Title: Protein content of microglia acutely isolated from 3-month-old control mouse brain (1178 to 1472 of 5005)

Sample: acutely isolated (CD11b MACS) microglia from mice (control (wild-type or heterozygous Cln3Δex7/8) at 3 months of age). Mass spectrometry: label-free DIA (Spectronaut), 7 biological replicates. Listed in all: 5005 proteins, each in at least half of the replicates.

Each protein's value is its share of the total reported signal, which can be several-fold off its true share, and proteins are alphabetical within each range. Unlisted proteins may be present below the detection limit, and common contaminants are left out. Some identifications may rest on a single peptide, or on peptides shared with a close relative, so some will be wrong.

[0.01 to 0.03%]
Alanine--tRNA ligase, cytoplasmic (Aars1); Peroxisomal acyl-coenzyme A oxidase 3 (Acox3); Lysosomal acid phosphatase (Acp2); Acetyl-coenzyme A synthetase 2-like, mitochondrial (Acss1); Beta-actin-like protein 2 (Actbl2); ADP-ribosylhydrolase ARH1 (Adprh); Proteasomal ubiquitin receptor ADRM1 (Adrm1); 1-acyl-sn-glycerol-3-phosphate acyltransferase gamma (Agpat3); Apoptosis-inducing factor 1, mitochondrial (Aifm1); A-kinase anchor protein 13 (Akap13); Aflatoxin B1 aldehyde reductase member 2 (Akr7a2); Alpha-aminoadipic semialdehyde dehydrogenase (Aldh7a1); Dolichyl-phosphate beta-glucosyltransferase (Alg5); Polyunsaturated fatty acid 5-lipoxygenase (Alox5); AP-1 complex subunit gamma-1 (Ap1g1); AP-1 complex subunit mu-1 (Ap1m1); AP-3 complex subunit beta-1 (Ap3b1); AP-3 complex subunit delta-1 (Ap3d1); Acylamino-acid-releasing enzyme (Apeh); Methylthioribulose-1-phosphate dehydratase (Apip); Adipocyte plasma membrane-associated protein (Apmap); Adenine phosphoribosyltransferase (Aprt).
Arginine and glutamate-rich protein 1 (Arglu1); Rho GTPase-activating protein 17 (Arhgap17); Rho GTPase-activating protein 25 (Arhgap25); Rho GTPase-activating protein 27 (Arhgap27); Rho guanine nucleotide exchange factor 1 (Arhgef1); ADP-ribosylation factor-like protein 6-interacting protein 1 (Arl6ip1); Actin-related protein 2/3 complex subunit 5-like protein (Arpc5l); Arylsulfatase G (Arsg); Plasma membrane calcium-transporting ATPase 1 (Atp2b1); V-type proton ATPase 116 kDa subunit a 1 (Atp6v0a1); V-type proton ATPase 16 kDa proteolipid subunit c (Atp6v0c); V-type proton ATPase subunit E 1 (Atp6v1e1); Methylglutaconyl-CoA hydratase, mitochondrial (Auh); Tyrosine-protein kinase BAZ1B (Baz1b); B-cell receptor-associated protein 31 (Bcap31); Bcl-2-associated transcription factor 1 (Bclaf1); BH3-interacting domain death agonist (Bid); Serine hydrolase BPHL (Bphl); 3'(2'),5'-bisphosphate nucleotidase 1 (Bpnt1); eIF5-mimic protein 2 (Bzw1); Complement C1q subcomponent subunit A (C1qa); Calcium-binding protein 39 (Cab39).
Cell adhesion molecule 4 (Cadm4); Caspase-3 (Casp3); Cell cycle and apoptosis regulator protein 2 (Ccar2); Coiled-coil domain-containing protein 12 (Ccdc12); Coiled-coil domain-containing protein 90B, mitochondrial (Ccdc90b); CD180 antigen (Cd180); CD2-associated protein (Cd2ap); MICOS complex subunit Mic19 (Chchd3); Charged multivesicular body protein 1a (Chmp1a); Charged multivesicular body protein 3 (Chmp3); Cold-inducible RNA-binding protein (Cirbp); CLIP-associating protein 2 (Clasp2); CB1 cannabinoid receptor-interacting protein 1 (Cnrip1); COMM domain-containing protein 2 (Commd2); Coatomer subunit gamma-1 (Copg1); COP9 signalosome complex subunit 4 (Cops4); COP9 signalosome complex subunit 5 (Cops5); COP9 signalosome complex subunit 8 (Cops8); Coatomer subunit zeta-1 (Copz1); Ubiquinone biosynthesis monooxygenase COQ6, mitochondrial (Coq6); Cytochrome c oxidase subunit 6A1, mitochondrial (Cox6a1); Copine-3 (Cpne3).
Cysteine-rich protein 1 (Crip1); Adapter molecule crk (Crk); Quinone oxidoreductase (Cryz); Cleavage stimulation factor subunit 2 (Cstf2); Pro-cathepsin H (Ctsh); ATP-dependent RNA helicase DDX42 (Ddx42); Probable ATP-dependent RNA helicase DDX6 (Ddx6); DENN domain-containing protein 4B (Dennd4b); D-glutamate cyclase, mitochondrial (Dglucy); DnaJ homolog subfamily C member 3 (Dnajc3); Dedicator of cytokinesis protein 4 (Dock4); Dedicator of cytokinesis protein 8 (Dock8); Dipeptidyl peptidase 3 (Dpp3); Dr1-associated corepressor (Drap1); Cytoplasmic dynein 1 light intermediate chain 1 (Dync1li1); Dynein light chain roadblock-type 1 (Dynlrb1); Delta(3,5)-Delta(2,4)-dienoyl-CoA isomerase, mitochondrial (Ech1); Eukaryotic translation initiation factor 1 (Eif1); Eukaryotic translation initiation factor 2A (Eif2a); Eukaryotic translation initiation factor 3 subunit C (Eif3c); Eukaryotic translation initiation factor 3 subunit D (Eif3d); Eukaryotic translation initiation factor 3 subunit F (Eif3f).
Eukaryotic translation initiation factor 3 subunit H (Eif3h); Eukaryotic translation initiation factor 3 subunit K (Eif3k); Eukaryotic translation initiation factor 4E (Eif4e); Elongin-C (Eloc); ER membrane protein complex subunit 1 (Emc1); Echinoderm microtubule-associated protein-like 4 (Eml4); Endonuclease domain-containing 1 protein (Endod1); Gamma-enolase (Eno2); Epoxide hydrolase 1 (Ephx1); Bifunctional glutamate/proline--tRNA ligase (Eprs1); Endoplasmic reticulum aminopeptidase 1 (Erap1); Endoplasmic reticulum resident protein 44 (Erp44); Eukaryotic peptide chain release factor subunit 1 (Etf1); Persulfide dioxygenase ETHE1, mitochondrial (Ethe1); Ena/VASP-like protein (Evl); Phenylalanine--tRNA ligase alpha subunit (Farsa); Phenylalanine--tRNA ligase beta subunit (Farsb); Low affinity immunoglobulin gamma Fc region receptor II (Fcgr2); Ferrochelatase, mitochondrial (Fech); Lysosomal alpha-glucosidase (Gaa); N-acetylgalactosamine kinase (Galk2); Galactose mutarotase (Galm).
Neutral alpha-glucosidase C (Ganc); Glycine--tRNA ligase (Gars1); Trifunctional purine biosynthetic protein adenosine-3 (Gart); Stalled ribosome sensor GCN1 (Gcn1); Glial fibrillary acidic protein (Gfap); Glutaredoxin-3 (Glrx3); Cytokine-like nuclear factor N-PAC (Glyr1); Guanine nucleotide-binding protein G(i) subunit alpha-3 (Gnai3); Phosphatidylinositol-glycan-specific phospholipase D (Gpld1); COP9 signalosome complex subunit 1 (Gps1); Glyoxylate reductase/hydroxypyruvate reductase (Grhpr); Beta-adrenergic receptor kinase 1 (Grk2); Tyrosine-protein kinase HCK (Hck); Heme oxygenase 2 (Hmox2); GTPase HRas (Hras); (3R)-3-hydroxyacyl-CoA dehydrogenase (Hsd17b8); Isoleucine--tRNA ligase, mitochondrial (Iars2); Protein Red (Ik); Inosine triphosphate pyrophosphatase (Itpa); Kinesin-1 heavy chain (Kif5b); Kinesin heavy chain isoform 5C (Kif5c); Importin subunit alpha-7 (Kpna6).
Laminin subunit alpha-2 (Lama2); Lysosomal acid lipase/cholesteryl ester hydrolase (Lipa); Protein ERGIC-53 (Lman1); Alpha-2-macroglobulin receptor-associated protein (Lrpap1); Lactotransferrin (Ltf); Luc7-like protein 3 (Luc7l3); Protein LZIC (Lzic); Amine oxidase [flavin-containing] A (Maoa); Methionine aminopeptidase 2 (Metap2); Mannose-P-dolichol utilization defect 1 protein (Mpdu1); Mitochondrial carrier homolog 1 (Mtch1); C-1-tetrahydrofolate synthase, cytoplasmic (Mthfd1); Methylenetetrahydrofolate reductase (NADPH) (Mthfr); Exosome RNA helicase MTR4 (Mtrex); Interferon-induced GTP-binding protein Mx1 (Mx1); ATP-dependent (S)-NAD(P)H-hydrate dehydratase (Naxd); BOS complex subunit NCLN (Ncln); NADH dehydrogenase [ubiquinone] 1 alpha subcomplex subunit 12 (Ndufa12); NADH dehydrogenase [ubiquinone] 1 alpha subcomplex subunit 5 (Ndufa5); Acyl carrier protein, mitochondrial (Ndufab1); NADH dehydrogenase [ubiquinone] 1 beta subcomplex subunit 10 (Ndufb10); NADH dehydrogenase [ubiquinone] 1 beta subcomplex subunit 2, mitochondrial (Ndufb2).
NADH dehydrogenase [ubiquinone] 1 beta subcomplex subunit 3 (Ndufb3); NADH dehydrogenase [ubiquinone] 1 beta subcomplex subunit 4 (Ndufb4); NADH dehydrogenase [ubiquinone] 1 subunit C2 (Ndufc2); NADH dehydrogenase [ubiquinone] iron-sulfur protein 6, mitochondrial (Ndufs6); NADH dehydrogenase [ubiquinone] iron-sulfur protein 8, mitochondrial (Ndufs8); NPC intracellular cholesterol transporter 1 (Npc1); Puromycin-sensitive aminopeptidase (Npepps); GTPase NRas (Nras); NSFL1 cofactor p47 (Nsfl1c); U8 snoRNA-decapping enzyme (Nudt16); Protein numb homolog (Numb); Obg-like ATPase 1 (Ola1); Ubiquitin thioesterase OTUB1 (Otub1); Bifunctional 3'-phosphoadenosine 5'-phosphosulfate synthase 1 (Papss1); 28 kDa heat- and acid-stable phosphoprotein (Pdap1); Programmed cell death protein 5 (Pdcd5); [Pyruvate dehydrogenase (acetyl-transferring)] kinase isozyme 1, mitochondrial (Pdk1); Xaa-Pro dipeptidase (Pepd); Phosphoribosylformylglycinamidine synthase (Pfas); Phosphoglucomutase-1 (Pgm1); Phosphatidylinositol 4-kinase alpha (Pi4ka); Phospholipase D1 (Pld1).
Pyridoxal phosphate homeostasis protein (Plpbp); Plexin-B2 (Plxnb2); NADPH--cytochrome P450 reductase (Por); Peptidyl-prolyl cis-trans isomerase D (Ppid); Serine/threonine-protein phosphatase PP1-beta catalytic subunit (Ppp1cb); Prolyl endopeptidase (Prep); Phosphatidylinositol 3,4,5-trisphosphate-dependent Rac exchanger 1 protein (Prex1); cAMP-dependent protein kinase type I-alpha regulatory subunit (Prkar1a); Phosphoserine aminotransferase (Psat1); 26S proteasome regulatory subunit 10B (Psmc6); 26S proteasome non-ATPase regulatory subunit 5 (Psmd5); 26S proteasome non-ATPase regulatory subunit 7 (Psmd7); Ras-related protein Rab-32 (Rab32); Ras-related protein Rab-35 (Rab35); Ras-related protein Rab-6A (Rab6a); Double-strand-break repair protein rad21 homolog (Rad21); mRNA export factor (Rae1); E3 SUMO-protein ligase RanBP2 (Ranbp2); Ran-binding protein 3 (Ranbp3); Arginine--tRNA ligase, cytoplasmic (Rars1); RNA-binding protein 14 (Rbm14); RNA binding motif protein, X-linked-like-1 (Rbmxl1).
CapZ-interacting protein (Rcsd1); Rho-related GTP-binding protein RhoB (Rhob); Regulation of nuclear pre-mRNA domain-containing protein 1B (Rprd1b); Small ribosomal subunit protein eS27 (Rps27); Ribosomal protein S6 kinase alpha-5 (Rps6ka5); RNA 3'-terminal phosphate cyclase (RtcA); Scaffold attachment factor B1 (Safb); Sorting and assembly machinery component 50 homolog (Samm50); Secretory carrier-associated membrane protein 1 (Scamp1); Protein scribble homolog (Scrib); Protein SEC13 homolog (Sec13); Protein transport protein Sec31A (Sec31a); P-selectin glycoprotein ligand 1 (Selplg); Sideroflexin-1 (Sfxn1); SH3 domain-containing kinase-binding protein 1 (Sh3kbp1); SH3 and PX domain-containing protein 2A (Sh3pxd2a); Electrogenic aspartate/glutamate antiporter SLC25A13, mitochondrial (Slc25a13); Mitochondrial glutamate carrier 2 (Slc25a18); Solute carrier family 2, facilitated glucose transporter member 5 (Slc2a5); Solute carrier organic anion transporter family member 2B1 (Slco2b1); SWI/SNF-related matrix-associated actin-dependent regulator of chromatin subfamily A member 4 (Smarca4); Structural maintenance of chromosomes protein 1A (Smc1a).
Structural maintenance of chromosomes protein 3 (Smc3); Small nuclear ribonucleoprotein E (Snrpe); Signal recognition particle 14 kDa protein (Srp14); Signal recognition particle subunit SRP68 (Srp68); Signal recognition particle 9 kDa protein (Srp9); Serine/arginine repetitive matrix protein 1 (Srrm1); Signal transducer and activator of transcription 1 (Stat1); Signal transducer and activator of transcription 5B (Stat5b); Signal transducer and transcription activator 6 (Stat6); Syntaxin-binding protein 1 (Stxbp1); Protein SGT1 homolog (Sugt1); Small ubiquitin-related modifier 1 (Sumo1); Transcription elongation factor SPT5 (Supt5h); Tapasin (Tapbp); Tubulin-folding cofactor B (Tbcb); Nucleolysin TIAR (Tial1); Cell cycle control protein 50A (Tmem30a); Transmembrane protein 65 (Tmem65); Tropomyosin beta chain (Tpm2); Tropomyosin alpha-4 chain (Tpm4); Nucleoprotein TPR (Tpr); Translationally-controlled tumor protein (Tpt1).
Multifunctional methyltransferase subunit TRM112-like protein (Trmt112); Tumor susceptibility gene 101 protein (Tsg101); U2 snRNP-associated SURP motif-containing protein (U2surp); NEDD8-conjugating enzyme Ubc12 (Ube2m); Ubiquitin-fold modifier-conjugating enzyme 1 (Ufc1); Ubiquitin recognition factor in ER-associated degradation protein 1 (Ufd1); General vesicular transport factor p115 (Uso1); Ubiquitin carboxyl-terminal hydrolase 39 (Usp39); Ubiquitin carboxyl-terminal hydrolase 7 (Usp7); Protein VAC14 homolog (Vac14); Synaptic vesicle membrane protein VAT-1 homolog (Vat1); VPS35 endosomal protein-sorting factor-like (Vps35l); 14-3-3 protein theta (Ywhaq); Zinc finger CCHC domain-containing protein 8 (Zcchc8).

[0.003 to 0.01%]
Long-chain-fatty-acid--CoA ligase 1 (Acsl1); Aldose reductase-related protein 2 (Akr1b8); N-acetylglucosamine-6-phosphate deacetylase (Amdhd2); Annexin A2 (Anxa2); ADP-ribosylation factor-like protein 3 (Arl3); Barrier-to-autointegration factor (Banf1); Caspase-8 (Casp8); Choline/ethanolaminephosphotransferase 1 (Cept1); Bifunctional coenzyme A synthase (Coasy); Casein kinase II subunit beta (Csnk2b); Lipoamide acyltransferase component of branched-chain alpha-keto acid dehydrogenase complex, mitochondrial (Dbt); ATP-dependent RNA helicase DDX19A (Ddx19a); Cytoplasmic dynein 1 light intermediate chain 2 (Dync1li2).
Extended synaptotagmin-1 (Esyt1); Ubiquitin-like FUBI-ribosomal protein eS30 fusion protein (Fau); Peptidyl-prolyl cis-trans isomerase FKBP4 (Fkbp4); GMP synthase [glutamine-hydrolyzing] (Gmps); Haloacid dehalogenase-like hydrolase domain-containing protein 2 (Hdhd2); Isoamyl acetate-hydrolyzing esterase 1 homolog (Iah1); Iduronate 2-sulfatase (Ids); Phosphatidylinositol 3,4,5-trisphosphate 5-phosphatase 2 (Inppl1); Integrin alpha-V (Itgav); Amine oxidase [flavin-containing] B (Maob); Methyl-CpG-binding protein 2 (Mecp2); Nucleolar protein 56 (Nop56); Sister chromatid cohesion protein PDS5 homolog B (Pds5b).
Bifunctional polynucleotide phosphatase/kinase (Pnkp); Serine/threonine-protein phosphatase 6 regulatory subunit 1 (Ppp6r1); Splicing factor 3A subunit 3 (Sf3a3); Endophilin-B2 (Sh3glb2); Sigma non-opioid intracellular receptor 1 (Sigmar1); WD40 repeat-containing protein SMU1 (Smu1); U5 small nuclear ribonucleoprotein 40 kDa protein (Snrnp40); Single-stranded DNA-binding protein, mitochondrial (Ssbp1); Tight junction protein 1 (Tjp1); Calcium load-activated calcium channel (Tmco1); Transmembrane emp24 domain-containing protein 5 (Tmed5); Vacuolar protein sorting-associated protein 18 homolog (Vps18); Serine/threonine-protein kinase WNK1 (Wnk1).